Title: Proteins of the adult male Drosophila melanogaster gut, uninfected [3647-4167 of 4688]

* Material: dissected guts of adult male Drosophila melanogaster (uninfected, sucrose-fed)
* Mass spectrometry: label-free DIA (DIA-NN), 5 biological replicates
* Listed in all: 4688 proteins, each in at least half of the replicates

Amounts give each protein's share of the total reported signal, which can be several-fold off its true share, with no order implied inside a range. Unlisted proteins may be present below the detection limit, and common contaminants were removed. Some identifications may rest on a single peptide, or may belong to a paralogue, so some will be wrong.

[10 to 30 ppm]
symbol	accession	name
15010468	Q9VLM9	Haloacid dehalogenase-like hydrolase domain-containing protein 2
Acbp1	Q9VLS4	Acyl-CoA binding protein 1, isoform A
Acp29AB	O46197	Accessory gland protein Acp29AB
Acsx4	Q9VDU0	Acyl-CoA synthetase X4
Ada2b	Q8I8V0	Transcriptional adapter 2b
Adk3	Q7JWW6	Adenosine kinase
Aladin	Q9W351	Aladin
anon-AE003501.1	Q59E43	Uncharacterized protein, isoform B
anon-WO0118547.410	Q9VC28	60S ribosome subunit biogenesis protein NIP7 homolog
anon-WO0118547.80	Q9VJZ1	FI21342p1
anon-WO0140519.78	Q7K2U6	GH07855p
Argk2	Q9VST4	Arginine kinase
ari-1	Q94981	E3 ubiquitin-protein ligase ariadne-1
Arl5	Q9VSG8	ADP-ribosylation factor-like 5
Art4	Q9VH48	Probable histone-arginine methyltransferase CARMER
Art8	Q8SX32	Arginine methyltransferase 8
asf1	Q9V464	Histone chaperone asf1
Atu	Q94546	Another transcription unit protein
Bbd	A1ZBU8	Uncharacterized protein, isoform A
Bcs1	Q9VL22	Mitochondrial chaperone BCS1
betaggt-I	Q24173	Geranylgeranyl transferase type-1 subunit beta
Bre1	Q9VRP9	E3 ubiquitin-protein ligase Bre1
CAHbeta	Q9VHJ5	Carbonic anhydrase
cbc	Q7K284	Protein CLP1 homolog
Cchl	Q9VD55	Holocytochrome c-type synthase
Ccz1	Q9VZL5	Vacuolar fusion protein CCZ1 homolog
Cdk12	Q9VP22	Cyclin-dependent kinase 12
Cf2	P20385	Chorion transcription factor Cf2
CG-6428	Q9W4N6	Asparaginase
CG10057	Q9VBX4	LD36051p
CG10162	Q9VV61	Tr-type G domain-containing protein
cg10407	A0A126GUV0	Juvenile hormone binding protein 5, isoform C
CG11837	Q9VAQ5	Probable dimethyladenosine transferase
CG11935	A0A4D6K2Q0	palmitoyl-protein hydrolase
cg12129	Q7JW66	LD21545p
CG14043	Q9VMX1	KIF-binding protein
CG14100	Q9VW14	rRNA methyltransferase 3, mitochondrial
CG14261	A0A0B4LHR8	Uncharacterized protein, isoform G
CG1542	Q9V9Z9	Probable rRNA-processing protein EBP2 homolog
CG17065	Q9VR81	N-acetylglucosamine-6-phosphate deacetylase
CG17486	Q5LJP9	Asparagine synthetase domain-containing protein CG17486
Cg17746	Q9VZS1	protein-serine/threonine phosphatase
CG2061	Q9Y0Y7	LanC-like protein 3 homolog
CG2909	Q9W2W5	ADP-ribosylarginine hydrolase CG2909
CG30041;CG30043	Q8MKL0	FXNA-like protease
CG30049-PA	A1Z8X5	Peptidase_M28 domain-containing protein
CG31460	Q8INQ7	Protein KRTCAP2 homolog
CG32194	A8JNV2	Uncharacterized protein
CG4364	Q9VL96	Pescadillo homolog
CG4951	A1A708	Uncharacterized protein CG4951
CG5065	A1ZAI5	Putative fatty acyl-CoA reductase CG5065
CG5134	E1JGK8	Uncharacterized protein, isoform A
CG5902	Q9VCF0	Uncharacterized protein CG5902
CG6693	Q9VGR7	J domain-containing protein CG6693
CG6712	Q9VKB4	Probable ribosome production factor 1
CG7766	Q9W391	Probable phosphorylase b kinase regulatory subunit alpha
CG8611	Q86B47	Probable ATP-dependent RNA helicase CG8611
CG8654-RA	Q7K3M6	GH28654p
CG9286	Q9VFR0	Protein BCCIP homolog
CG9393	Q9VHB6	Metaxin-1 homolog
Chd1	Q7KU24	Chromodomain-helicase-DNA-binding protein 1
CHKov2	Q9VBS0	CHK domain ov2
Cht8	Q9W2M7	Chitinase 8
ClC-a	Q9VGH7	Chloride channel protein 2
ClC-c	Q9VUY1	Chloride channel protein
Cln7	Q9VS51	Cln7, isoform A
cm	O76928	Carmine, isoform A
cN-IIIB	Q9W197	7-methylguanosine phosphate-specific 5'-nucleotidase
Cog2	Q9VF78	Conserved oligomeric Golgi complex subunit 2
Cpsf5	Q0E8G6	Cleavage and polyadenylation specificity factor subunit 5
Cpsf73	Q9VE51	Cleavage and polyadenylation specificity factor 73
CR33258	Q2PDZ1	Uncharacterized protein, isoform B
crn	P17886	Protein crooked neck
CstF50	Q9V9V0	WD repeat-containing protein 55 homolog
CT34848	Q9VZI4	Uncharacterized protein, isoform A
Ctr1A	M9NE97	Copper transport protein
CtsK2	A1ZAU4	RH39096p
Ctu1	Q7JWW5	Cytoplasmic tRNA 2-thiolation protein 1
cue	Q95RU0	Protein cueball
Cyp40	Q9VT21	Cyclophilin 40, isoform A
Cyp4ac3/Cyp4ac1	Q9VMS7	Probable cytochrome P450 4ac3
Cyp4s3	Q9VXY0	Probable cytochrome P450 4s3
Cyp9b1	Q9V4I0	Cytochrome P450 9b1
CysRS-m	Q7K3P0	Cysteine--tRNA ligase
Datp	Q4V6M1	Bis(5'-nucleosyl)-tetraphosphatase [asymmetrical]
DCP1	Q9W1H5	Decapping protein 1, isoform A
Df31	O16043	Anon1A4
Dhx15	Q7K3M5	ATP-dependent RNA helicase DHX15 homolog
DIP2	Q9W0S9	Disco-interacting protein 2
Dmel\CG10062	A0A0B4KEU8	FXNA-like protease
Dmel\CG10098	Q9VI64	LD30995p
Dmel\CG10343	Q9VJ60	GM16226p
Dmel\CG10463	Q9VIS4	tRNA-dihydrouridine(47) synthase
Dmel\CG10559	Q9VBS5	CHK domain-containing protein
Dmel\CG10914	Q8SZ15	RE23670p
Dmel\CG11891	A0A1Z1CH25	AT27361p
Dmel\CG12134	Q7JZ37	WD repeat-containing protein 89
Dmel\CG12213	A8JQY2	Uncharacterized protein, isoform C
Dmel\CG1227	Q9VI84	non-specific serine/threonine protein kinase
Dmel\CG12325	Q5U0X8	LD10780p
Dmel\CG12608	Q9VXW3	LD30439p
Dmel\CG12795	Q9VQQ7	LD41381p
Dmel\CG13014	Q9VXF0	RE09848p
Dmel\CG13185	A8DYB0	Midasin
Dmel\CG14130	Q9VTP1	IP06473p
Dmel\CG14495	A1ZB23	IP19117p
Dmel\CG14645	Q9VN06	TA01180p
Dmel\CG15279	Q9VJR4	Transporter
Dmel\CG15877	Q9W019	IP09724p
Dmel\CG15879	Q9W048	AB hydrolase-1 domain-containing protein
Dmel\CG15908	Q4QPU3	Synaptic plasticity regulator PANTS
Dmel\CG1628	Q7KVQ8	Uncharacterized protein, isoform B
Dmel\CG1671	Q7JQT9	LD47550p
Dmel\CG16953	Q9VDK9	GH12359p
Dmel\CG16989	Q9W5D3	HEAT repeat-containing protein 6
Dmel\CG17192	Q9VB92	IP10831p
Dmel\CG17327	Q9VG06	Aminoacyl-tRNA hydrolase
Dmel\CG18746	Q9I7K8	FI07222p
Dmel\CG2003	Q9V9S4	Putative inorganic phosphate cotransporter
Dmel\CG2124	Q9W2T3	CG2124
Dmel\CG2924	Q29R09	LD28546p
Dmel\CG30094	Q7JR99	RE31204p
Dmel\CG30395	Q8MLV0	Uncharacterized protein
Dmel\CG31419	Q9VEL4	Secreted protein
Dmel\CG3163	Q9W1C8	LD24355p
Dmel\CG3223	Q9VHX2	GH08043p
Dmel\CG32278	Q9VZU0	GH26392p
Dmel\CG33965	Q2MGL9	RT07682p
Dmel\CG34130	Q0KI07	trypsin
Dmel\CG3517	Q9VDW9	LP03867p
Dmel\CG4537	Q9VL77	Cysteine-rich PDZ-binding protein
Dmel\CG4611	Q9VRJ7	RE45108p
Dmel\CG4957	Q9VL11	Transcriptional regulatory protein
Dmel\CG5377	Q9VD00	FI07666p
Dmel\CG5613	Q9VX51	Mannosyl-glycoprotein endo-beta-N-acetylglucosaminidase
Dmel\CG5783	Q9VJ98	GH05617p
Dmel\CG5886	Q9VBL3	GH01188p
Dmel\CG5989	Q9VSM4	GH26459p
Dmel\CG6191	A0A0B4KF19	Uncharacterized protein, isoform C
Dmel\CG7255	Q2PDY3	Uncharacterized protein, isoform F
Dmel\CG7289	Q9VQ60	LD12115p
Dmel\CG7488	Q9VG07	GTPase Era, mitochondrial
Dmel\CG8028	A8JUR0	Uncharacterized protein, isoform C
Dmel\CG8136	Q9VHM8	Uncharacterized protein, isoform B
Dmel\CG9018	Q9W039	Uncharacterized protein, isoform A
Dmel\CG9135	Q9VMI5	CG9135 protein
Dmel\CG9314	Q9VLI6	CG9314 protein
Dmel\CG9497	Q9VMF1	Uncharacterized protein, isoform A
Dmel\CG9752	Q9W2I2	Queuosine salvage protein
Dmel\CG9997	Q9VAT8	Uncharacterized protein, isoform A
DMG8-chr3R.40.015-MIP08885	A0A6F7TBF5	Uncharacterized protein, isoform D
dome	Q9VWE0	Cytokine receptor
Dpit47	A1Z6M6	DNA polymerase interacting tetratricopeptide repeat-containing, protein of 47 kDa
Dpm3	Q2PDR0	Dolichol-phosphate mannosyltransferase subunit 3
Dyb	A8DYB7	Dystrobrevin, isoform F
E(bx)	Q9W0T1	Nucleosome-remodeling factor subunit NURF301
EG:171D11.2	Q8SWW9	LD18126p
EG:8D8.4	O46307	EG:8D8.4 protein
egh	O01346	Beta-1,4-mannosyltransferase egh
Ehbp1	A4UZL3	Eps15 homology domain containing protein-binding protein 1, isoform F
eIF4G2	Q9VCH1	Eukaryotic translation initiation factor 4G2, isoform A
EMC5	Q9VJ25	Membrane magnesium transporter
emei	Q9VTF5	Emei
fh	Q9W385	Frataxin homolog, mitochondrial
Fip1	Q9VN31	Pre-mRNA 3'-end-processing factor FIP1
fl(2)d	Q9Y091	Pre-mRNA-splicing regulator female-lethal(2)D
Fmo-1	Q9W1E9	Flavin-containing monooxygenase
Fpgs	Q9VYL1	Folylpolyglutamate synthase
Fum3	Q9VTI5	Fumarate hydratase
Gcat	Q9VTN9	2-amino-3-ketobutyrate coenzyme A ligase, mitochondrial
Gdap2	Q7JUR6	Protein GDAP2 homolog
Gnf1	P35600	Replication factor C subunit 1
GstD3	Q9VG97	Inactive glutathione S-transferase D3
GstE11	Q7JVZ8	Glutathione S transferase E11, isoform A
Hlc	Q9VRI0	RNA helicase
hrg	A0A0B4KG96	Polynucleotide adenylyltransferase
Hsp23	P02516	Heat shock protein 23
Hsp70Ab/Hsp70Aa	P02825	Major heat shock 70 kDa protein Ab
Idgf1	Q8MM24	Chitinase-like protein Idgf1
IleRS-m	Q9VUY4	Isoleucine--tRNA ligase
IM33	Q9VQT8	Immune induced molecule 33, isoform A
IntS3	Q7PLS8	Integrator complex subunit 3
Ipo9	Q9VGP4	Importin-9
Ipp	Q9VFP6	Inositol polyphosphate 1-phosphatase
Jarid2	Q9VT00	Jumonji, AT rich interactive domain protein 2
jp	Q7JV09	GH28348p
Kaz	Q8MSB1	E3 ubiquitin-protein transferase MAEA
kis	B7Z002	Kismet, isoform C
klar	Q9Y0E4	Klarsicht protein
l(1)G0469	A8JUW4	Lethal (1) G0469, isoform C
l(2)10685	Q9VPX3	NOL1/NOP2/Sun domain family member 4
l(2)34Fd	Q9V3P2	Nucleolar protein 10
lbk	A1ZAB1	Lambik
lolal	Q7KRI2	Longitudinals lacking protein-like
Lsd-1	Q9VCI3	Lipid storage droplets surface-binding protein 1
LSm3	Q8IMX8	U6 snRNA-associated Sm-like protein LSm3
lsn	Q9VD72	Vacuolar-sorting protein SNF8
M7BP	A0A0B4K7U0	Myosin-7a binding protein, isoform M
Mad1	Q7KND8	FI09619p
Madm	Q9Y0Y6	Nuclear receptor-binding protein homolog
MBD-R2	Q9VGA4	Protein MBD-R2
Mcm3	Q9XYU1	DNA replication licensing factor Mcm3
MED1	Q9VP05	Mediator of RNA polymerase II transcription subunit 1
MEP-1	Q0E8J0	MEP-1, isoform A
Mettl1	O77263	tRNA (guanine-N(7)-)-methyltransferase
miple2	M9PDI0	Midkine and pleiotrophin 2, isoform D
Mob3	Q9VL13	MOB kinase activator-like 3
Mocs2B	Q9VBX2	Molybdopterin synthase catalytic subunit
mod(mdg4)	Q86B87	Modifier of mdg4
mRpL43	Q9W1L1	Mitochondrial ribosomal protein L43
mRpS34	Q9VV39	Mitochondrial ribosomal protein S34
mRpS4	Q7JZ53	U3 small nucleolar ribonucleoprotein protein IMP3
mRRF2	Q9VCX4	Ribosome-releasing factor 2, mitochondrial
mt:ND4	P18931	NADH-ubiquinone oxidoreductase chain 4
MTA1-like	A0A0B4KG70	Metastasis associated 1-like, isoform D
Mtl	Q7JWS8	AT17867p
Mtp	Q9VIH3	Microsomal triacylglycerol transfer protein
MTPAP	O46102	Poly(A) RNA polymerase, mitochondrial
Mvl	P49283	Protein Malvolio
Myd88	Q7K105	LD20892p
Mys45A	Q7KKH3	Protein SDA1 homolog
NdufA3	Q9W380	NADH dehydrogenase [ubiquinone] 1 alpha subcomplex subunit 3
Nedd8	Q9VJ33	Ubiquitin-like protein NEDD8
nemy	Q7JR72	No extended memory, isoform A
NEST:bs26d12	A1Z9W8	GEO10306p1
Nipped-B	Q7PLI2	Nipped-B protein
Nle	Q9VPR4	Protein Notchless
Nmda1	Q7JRM9	GH11283p
Noc2	Q9VIF0	Nucleolar complex protein 2
Nprl2	Q9VXA0	GATOR complex protein NPRL2
Nrx-1	A0A0B4KGL0	Neurexin 1, isoform F
nsl1	E2QD16	Non-specific lethal 1, isoform M
nSMase	Q9VZS6	Putative neutral sphingomyelinase
Nup133	Q9VCW3	Nuclear pore complex protein Nup133
Nup50	Q7K0D8	Nuclear pore complex protein Nup50
Nup58	Q9VDV3	Nuclear pore complex protein Nup58
Nup93-2	Q9VFE7	Nuclear pore protein
Oatp58Da	Q9W271	Solute carrier organic anion transporter family member
Oatp58Dc	Q9W269	Solute carrier organic anion transporter family member
osy	Q86P18	Oskyddad, isoform A
pcm	E1JJR3	5'-3' exoribonuclease 1
PDCD-5	Q9VUZ8	GEO07442p1
Pdk1	Q9W0V1	3-phosphoinositide-dependent protein kinase 1
peb	Q9W4J1	Pebbled, isoform A
pelo	P48612	Protein pelota
Pepck2	Q7JXB5	Phosphoenolpyruvate carboxykinase (GTP)
Pex12	Q9VPT5	Peroxisome assembly protein 12
PhLP3	Q9VGV8	Phosducin-like protein 3
Pih1D1	Q9VK58	PIH1 domain containing 1, isoform D
Pkg21D	Q03042	cGMP-dependent protein kinase, isozyme 1
Plekhm1	Q9W293	Pleckstrin homology and RUN domain containing M1
Plp	Q400N2	Pericentrin-like protein, isoform F
Pngl	Q7KRR5	Peptide-N(4)-(N-acetyl-beta-glucosaminyl)asparagine amidase
Polr1G	Q9V493	GM15303p
Polr2D	Q9VEA5	DNA-directed RNA polymerase II subunit Rpb4
Polr2H	Q9VNZ3	DNA-directed RNA polymerases I, II, and III subunit RPABC3
prod	Q7JNE1	Regulatory protein zeste
ptch	A1Z830	28S rRNA (uridine-N(3))-methyltransferase
pths	Q9VIF6	ATP-dependent RNA helicase DDX47
PTPMT1	Q86BN8	Phosphatidylglycerophosphatase and protein-tyrosine phosphatase 1
Ptx1	O18400	Pituitary homeobox homolog Ptx1
Pus10	Q9VPK7	Putative tRNA pseudouridine synthase Pus10
qkr58E-3	O44434	QKR58E-3
Rab39	Q9W3Q0	FI07418p
RAF2	Q9VV52	LD37257p
Rbf	Q24472	Retinoblastoma family protein
Rcd-1	Q7JVP2	CCR4-NOT transcription complex subunit 9
Rcd5	Q9VZJ3	GH01794p
RfC38	Q9U9Q1	Replication factor C 38kD subunit, isoform A
rho-7	A1Z8R8	Presenilins-associated rhomboid-like protein, mitochondrial
RhoGAP15B	Q9VX92	Rho GTPase activating protein at 15B, isoform C
RhoGAP19D	X2JEI9	Rho GTPase activating protein at 19D, isoform D
RpL22-like	Q9W1T1	Large ribosomal subunit protein eL22
RpL34b	Q9VHE5	60S ribosomal protein L34
Rrp40	Q8IPX7	Exosome complex component RRP40
Rrp6	Q9VFF3	Exosome complex component 10 homolog
rswl	Q7JUX9	Mitochondrial ribonuclease P protein 1 homolog
RyR	Q24498	Ryanodine receptor
sbr	Q9U1H9	Nuclear RNA export factor 1
SCAR	F2FB81	Wiskott-Aldrich syndrome protein family member
scny	Q9VRP5	Ubiquitin carboxyl-terminal hydrolase 36
Scsalpha2	Q9VDW7	Succinate--CoA ligase
Sec10	Q9XTM1	Exocyst complex component 5
Sema5c	Q9VTT0	Semaphorin 5c
Sfp24F	B4ZJ93	Seminal fluid protein 24F
Sfp51E	B4ZJ99	Seminal fluid protein 51E
Ski6	Q9VK19	FI07225p
Slc25A46a	Q9VXK8	GH15472p
Slmap	Q9W5R5	Sarcolemmal membrane-associated protein
Slu7	Q9VAQ7	Pre-mRNA-splicing factor Slu7
SMC1	Q9VCD8	Structural maintenance of chromosomes protein
Smu1	Q9VE18	WD40 repeat-containing protein SMU1
sn	Q24524	Protein singed
Socs44A	Q7JVF1	LP02169p
SP103	Q9VPN8	Peptidase S1 domain-containing protein
Sph35	Q9VL01	Phenoloxidase-activating factor 2
Spn77Ba	Q0E8C8	Serine protease inhibitor 77Ba
Spn88Ea	Q9VFC2	Serine protease inhibitor 88Ea
Srr	Q9VHF0	L-serine deaminase
ste24c	Q7JV41	CAAX prenyl protease
Strip	Q8IRD5	AT25231p
Syx6	Q7JY00	HL02043p
Syx8	Q9VV76	Syntaxin 8
Taf1	P51123	Transcription initiation factor TFIID subunit 1
Taf9	Q27272	Transcription initiation factor TFIID subunit 9
Tango4	Q9VYQ9	Pleiotropic regulator 1
Tdrd3	Q9VUH8	Tudor domain-containing protein 3
tex	Q9VHT2	FI07663p
Tsp42Ei	Q7JZW3	Tetraspanin
ttk	P42282	Protein tramtrack, alpha isoform
U2af50	Q24562	Splicing factor U2AF 50 kDa subunit
Uck	Q9VC99	Uridine-cytidine kinase
Unr	B7Z0E2	RNA-binding protein Unr
Usp1	Q8I077	BcDNA.LD22910
Usp30	Q9W462	Ubiquitin carboxyl-terminal hydrolase 30 homolog
Usp8	Q9VDD8	Ubiquitin carboxyl-terminal hydrolase
Vps8	Q9VRX2	Vacuolar protein sorting-associated protein 8 homolog
Vta1	Q9W0B3	Vacuolar protein sorting-associated protein VTA1 homolog
Wdr37	Q9VE73	WD repeat-containing protein 37
wkd	Q9VGL8	TBC1 domain family member whacked
Wwox	Q9VLU5	WW domain-containing oxidoreductase
XNP	Q9GQN5	Transcriptional regulator ATRX homolog
XRCC1	Q9Y095	FI04011p
yellow-c	Q9VJQ3	Protein yellow
Yod1	Q9VRJ9	Ubiquitin thioesterase Otu1
Zdhhc8	Q9W345	Palmitoyltransferase ZDHHC8
zf30C	Q9VL91	LD23102p

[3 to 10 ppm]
symbol	protein id	protein
abs	Q9V3C0	ATP-dependent RNA helicase abstrakt
ACXD	Q9W038	Adenylate cyclase
Adck1	Q9W133	AarF domain-containing kinase 1
alpha-Est9	Q9VIB1	Carboxylic ester hydrolase
anon-35Fc	Q9V3I6	Transmembrane protein 147
anon-EST:fe1H12	Q7K4M9	LD31969p
anon-EST:fe2A9	Q59DP4	Uncharacterized protein, isoform A
anon-WO0140519.147	Q9VB43	Uncharacterized protein
antr	A0A0B4K7N3	Antares, isoform B
Archease	Q9VD92	Protein archease-like
Art3	Q9VFB3	Arginine methyltransferase 3, isoform A
Atg3	Q9VVS6	Autophagy-related 3
Bap55	Q7K012	Brahma associated protein 55kD
blanks	Q9VRL8	Blanks
bs33f06.y1	A1Z9T6	Uncharacterized protein
BuGZ	M9PBC6	Bub3 interacting GLEBS and zinc finger domain protein, isoform F
cact	Q03017	NF-kappa-B inhibitor cactus
CDC40	Q9VD52	Pre-mRNA-processing factor 17
cer	A1ZBK7	Crammer
CG12096	Q9VYG1	26S proteasome non-ATPase regulatory subunit 5
CG13372	Q9I7Z8	LD21943p
CG14230	Q9VWD4	Probable RNA-binding protein CG14230
CG16760	M9PE19	Purine nucleoside phosphorylase
CG17726	Q9VGR2	Protein arginine methyltransferase NDUFAF7 homolog, mitochondrial
CG1846	Q9VY47	Phosphatidylinositol-3,4-bisphosphate 4-phosphatase
CG3149	Q9Y123	Man(5)GlcNAc(2)-PP-dolichol translocation protein RFT1
CG3558	Q9VQK0	FHIP family protein CG3558
CG4456	P22978	Rhodanese domain-containing protein CG4456
CG4622	Q2PE14	Zinc finger CCHC domain-containing protein 8 homolog
CG4953	Q95TN1	Probable trafficking protein particle complex subunit 13 homolog
CG6550	Q7K4W1	Threonylcarbamoyladenosine tRNA methylthiotransferase
CG8475	Q9VLS1	Probable phosphorylase b kinase regulatory subunit beta
Chi	Q7KVG9	Chip, isoform B
chico	Q9XTN2	Insulin receptor substrate 1
Cnep1r2	Q8T0B1	Nuclear envelope phosphatase-regulatory subunit 1 homolog
Cpes	O77475	Ceramide phosphoethanolamine synthase
Csk	Q8INJ8	Tyrosine-protein kinase
CT11439	Q9VT05	Leucine-rich repeat-containing protein 59
CT41369	Q9VX70	IP12247p
Ctns	Q9VCR7	Cystinosin
Cul5	Q9VAQ0	Cullin 5
cyp33	Q9V3G3	Peptidyl-prolyl cis-trans isomerase E
Cyp6a22	Q9V769	Cytochrome P450 6a22
Dci	Q9W0M0	Dodecenoyl-CoA delta-isomerase
defl	Q9VT41	Integrator complex subunit 7
dind	E2QCZ3	Diamond
Dlg5	Q9VKG8	Discs large 5, isoform A
Dmel\CG10139	Q7K5M2	GH05836p
Dmel\CG10874	M9PB06	Uncharacterized protein, isoform D
Dmel\CG10984	Q8IQI3	Uncharacterized protein, isoform B
Dmel\CG11112	A8DY52	Uncharacterized protein
Dmel\CG1172	Q9VNB2	RE42193p
Dmel\CG11825	A0A0B4KEI1	Uncharacterized protein, isoform C
Dmel\CG11839	Q9VBY5	ZNF380 coiled-coil domain-containing protein
Dmel\CG11964	Q9VHJ7	LD41978p
Dmel\CG12024	Q8SZU6	GH08896p
Dmel\CG12301	Q9VUR2	LD31322p
Dmel\CG12499	Q9VD07	Nucleolar pre-ribosomal-associated protein 1
Dmel\CG13252	Q9VPC4	VWFC domain-containing protein
Dmel\CG14480	Q7JWU9	AT07420p
Dmel\CG14540	Q9VBJ6	Protein tweety homolog
Dmel\CG15155	Q9VJ99	Uncharacterized protein, isoform A
Dmel\CG15674	Q9W2F1	Uncharacterized protein, isoform A
Dmel\CG17249	Q9W0B6	LD14179p
Dmel\CG17919	Q9VI09	GH14494p
Dmel\CG18744	Q9I7K7	Arrestin_C domain-containing protein
Dmel\CG1946	A1Z739	Acyltransferase
Dmel\CG2701	O76912	EG:95B7.9 protein
Dmel\CG2931	Q9VND7	RNA-binding protein 42
Dmel\CG30197	Q8MKJ5	GEO08105p1
Dmel\CG3071	Q9W4Z9	U3 small nucleolar RNA-associated protein 15 homolog
Dmel\CG32640	Q8I079	J domain-containing protein
Dmel\CG33217	Q8MS38	RE15216p
Dmel\CG3356	Q9W196	HECT-type E3 ubiquitin transferase
Dmel\CG3746	Q9W225	GEO07911p1
Dmel\CG4291	Q9VPU4	FI17537p1
Dmel\CG4884	Q9VAX9	MIP05919p
Dmel\CG5276	Q9VGN8	CG5276 protein
Dmel\CG5290	Q9VVM8	FI02004p
Dmel\CG6310	Q8T4C9	AT03632p
Dmel\CG7582	Q9VAJ0	lysoplasmalogenase
Dmel\CG7781	Q9VLP2	Protein quiver
Dmel\CG8032	Q9VHN8	LD37279p
Dmel\CG8372	Q8IPG2	LP11186p
Dmel\CG8379	Q7KSU3	LD33793p
Dmel\CG8952	Q9VXP8	Peptidase S1 domain-containing protein
Dmel\CG9372	Q9VW19	Phenoloxidase-activating factor 2
Dmel\CG9643	Q9VQJ8	Protein-lysine N-methyltransferase CG9643
Doa	P49762	Serine/threonine-protein kinase Doa
dock	Q8IPW2	SH2/SH3 adapter protein dreadlocks
Dph1	Q9VTM2	2-(3-amino-3-carboxypropyl)histidine synthase subunit 1
dve	Q9W268	Defective proventriculus, isoform A
Edc3	Q9VVI2	Enhancer of mRNA-decapping protein 3
EloA	Q9VCP0	Transcription elongation factor B polypeptide 3
EndoG	Q7JXB9	Endonuclease
Epac	A1Z6P8	Exchange protein directly activated by cAMP, isoform E
fan	Q9VSD3	AT11025p
FASN2	M9PB21	Fatty acid synthase 2, isoform B
Fcp1	Q9W147	RNA polymerase II subunit A C-terminal domain phosphatase
FER	P18106	Tyrosine-protein kinase Fer
FoxK	M9PF47	Forkhead box K, isoform N
Gle1	Q9V4W1	mRNA export factor Gle1
Glut1	Q8IRI6	Glucose transporter type 1
Gmap	A0A4D6K5M0	Golgi microtubule-associated protein, isoform D
GNBP3	Q9NHA8	Gram-negative bacteria-binding protein 3
GramD1B	R9PY62	GRAM domain containing 1B, isoform E
grau	Q9U405	Transcription factor grauzone
GstO1	Q9VSL6	Glutathione S transferase O1
GstT2	A1Z7X7	Glutathione S transferase T2
Herp	Q9VLW9	Homocysteine-induced endoplasmic reticulum protein, isoform A
hob	Q9VZS7	Protein hobbit
hppy	A1ZBH7	Happyhour, isoform A
idc	Q9VDQ3	Identity crisis
Iml1	Q9W0E3	GATOR complex protein Iml1
ine	Q9VR07	Sodium- and chloride-dependent GABA transporter ine
Jabba	B7YZK5	Jabba, isoform C
kek5	Q9VWI6	Kekkon 5, isoform A
Khk	Q9VW84	RE49431p
l(3)72Dp	Q8IQM9	Folate gamma-glutamyl hydrolase
Lst8	Q9W328	Protein LST8 homolog
Mad	P42003	Protein mothers against dpp
Mat89Ba	Q8IH00	Nucleolar protein 6
mdy	Q960U8	O-acyltransferase
MED17	Q9VEC1	Mediator of RNA polymerase II transcription subunit 17
Mesh1	Q9VAM9	Guanosine-3',5'-bis(diphosphate) 3'-pyrophosphohydrolase MESH1
Mettl2	Q86BS6	tRNA N(3)-methylcytidine methyltransferase Mettl2
mof	O02193	Histone acetyltransferase MOF
Mpv17	Q9V492	Mitochondrial inner membrane protein Mpv17
mRF1	Q9VK20	LD18447p
mthl15	E2QCS3	Methuselah-like 15, isoform C
Naus	Q8SX68	CTTNBP2 N-terminal-like protein
nec	Q7JWX3	GH10112p
nero	Q9V9U4	Deoxyhypusine hydroxylase
NEST:bs17h08	Q9V3G9	AT18705p
NEST:bs36c04	A0A4P7VA97	Polynucleotide adenylyltransferase
Nkap	Q9VB74	NF-kappa-B-activating protein
Nop17l	Q0E9G3	Protein kintoun
Nrx-IV	Q94887	Neurexin-4
Nup188	A0A0B4K859	Nucleoporin Nup188
Nup62	Q7JXF5	Nuclear pore glycoprotein p62
or	Q9W1E8	Adaptor protein complex AP-3 small chain sigma3
p38a	O62618	Mitogen-activated protein kinase p38a
PAN2	A1Z7K9	PAN2-PAN3 deadenylation complex catalytic subunit PAN2
Pcf11	A1Z9W4	Pre-mRNA cleavage complex 2 protein Pcf11
Pcif1	Q9VPB7	FI17508p1
Pde8	Q6NNF2	High affinity cAMP-specific and IBMX-insensitive 3',5'-cyclic phosphodiesterase 8
pea/Dhx15	A1Z9L3	ATP-dependent RNA helicase DHX8
Pef	Q7K2L7	GH27120p
pes	B7Z031	Protein peste
Pgcl	Q9W5G3	FI01813p
PGS1	Q8SYL0	CDP-diacylglycerol--glycerol-3-phosphate 3-phosphatidyltransferase
PI31	Q9V637	Proteasome inhibitor PI31 subunit
Pi3K59F	Q9W1M7	Phosphatidylinositol 3-kinase catalytic subunit type 3
PIG-N	A1Z838	GPI ethanolamine phosphate transferase 1
Pitslre	Q9VPC0	Serine/threonine-protein kinase PITSLRE
Ppm1	Q9W0Q0	protein-serine/threonine phosphatase
Prp16	Q9VY54	RNA helicase
Rab3-GAP	Q9VKB9	Rab3 GTPase-activating protein non-catalytic subunit
rdog	Q961D3	LD17001p
red	Q961C8	LD22649p
Rep	Q9V8W3	Rab proteins geranylgeranyltransferase component A
Rexo5	Q9VRX7	LD29573p
Rgk3	A0A076NAB7	Rad, Gem/Kir family member 3, isoform E
RIC-3	Q9W2N4	RIC3 acetylcholine receptor chaperone, isoform C
RluA-2	Q9VKU8	Pseudouridylate synthase RPUSD2
Rrp1	P27864	Recombination repair protein 1
SA1	Q9VM62	LD34181p
Sap47	Q960T2	Synapse-associated protein of 47 kDa
Sdc	P49415	Syndecan
SelR	Q8INK9	Methionine-R-sulfoxide reductase B1
Sfp24C1	E1JHS6	Seminal fluid protein 24C1
Sfp65A	B4ZJA2	RT03039p
Sgip1	Q6AWD5	AT02057p
Shawn	Q9VWG0	Solute carrier family 25 protein Shawn
slmb	A0A0B4KHK1	Supernumerary limbs, isoform B
spdi	Q0KHX7	FI18193p1
Spn42Dd	Q7YTY6	Serine protease inhibitor 42Dd
Spn75F	Q3HKQ3	Male accessory gland protein
SWIP	Q9VXH9	WASH complex subunit 4
Targ1	Q8IPU1	ADP-ribose glycohydrolase OARD1
TBPH	Q8SXP8	TAR DNA-binding protein 43
TfIIB	P29052	Transcription initiation factor IIB
TfIIEbeta	O96881	Transcription initiation factor IIE subunit beta
Thg	Q9V3N8	Probable tRNA(His) guanylyltransferase
Top3alpha	Q9NG98	DNA topoisomerase 3-alpha
TrxT	Q8IFW4	Thioredoxin-T
Tsp42Er	Q1EC46	IP01817p
Ttc19	Q8SYD0	Tetratricopeptide repeat protein 19 homolog, mitochondrial
TTLL12	Q7JVG6	LD38689p
twin	Q8IMX1	Poly(A)-specific ribonuclease
UBL3	Q9VXN1	LD03728p
Ufd4	Q9VL06	E3 ubiquitin-protein ligase Ufd4
Usp16-45	Q9W4C3	Ubiquitin carboxyl-terminal hydrolase 16/45
xit	Q9W3V8	Probable dolichyl pyrophosphate Glc1Man9GlcNAc2 alpha-1,3-glucosyltransferase